**LARP1 – La ribonucleoprotein 1, translational regulator in Equus caballus**

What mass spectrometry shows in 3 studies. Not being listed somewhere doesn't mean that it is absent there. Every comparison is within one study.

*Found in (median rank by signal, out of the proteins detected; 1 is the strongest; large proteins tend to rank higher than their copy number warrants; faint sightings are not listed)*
* left ventricle — #1800 of 4500 (1 study)
* right ventricle — #2000 of 4600 (1 study)
* left atrium — #2100 of 4500 (1 study)
* right atrium — #2100 of 4800 (1 study)
* common digital extensor tendon — #2200 of 3800 (1 study)
* myofibroblasts — #2200 of 3200 (1 study)
* superficial digital flexor tendon — #2600 of 4600 (1 study)
* deep digital flexor tendon — #2600 of 3900 (1 study)